Ptpa Serine/threonine-protein phosphatase 2A activator, Drosophila melanogaster [Q9VQQ0]

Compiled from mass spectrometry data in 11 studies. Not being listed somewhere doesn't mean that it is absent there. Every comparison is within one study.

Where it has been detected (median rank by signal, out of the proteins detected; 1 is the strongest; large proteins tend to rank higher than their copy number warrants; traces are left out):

* prepupa	no. 1000 of 6900 (1 study)
* preblastoderm embryo extract	no. 740 of 2500 (1 study)
* embryo	no. 950 of 1600 (1 study)
* whole body	no. 1700 of 4900 (2 studies, 1400 to 2000)
* S2R+ cells	no. 1600 of 4200 (1 study)
* head	no. 2000 of 5300 (3 studies, 1800 to 2400)
* testis	no. 2400 of 5700 (1 study)

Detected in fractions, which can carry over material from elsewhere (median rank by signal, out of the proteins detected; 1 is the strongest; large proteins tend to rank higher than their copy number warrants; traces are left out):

* S2 cells, lipid droplets	no. 940 of 4100 (1 study)

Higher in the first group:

* P. entomophila infection (16 h) vs uninfected — dissected guts of adult male Drosophila melanogaster — 1.6x (n=5)
* P. entomophila infection (16 h) vs uninfected — dissected guts of adult female Drosophila melanogaster — 1.8x (n=5)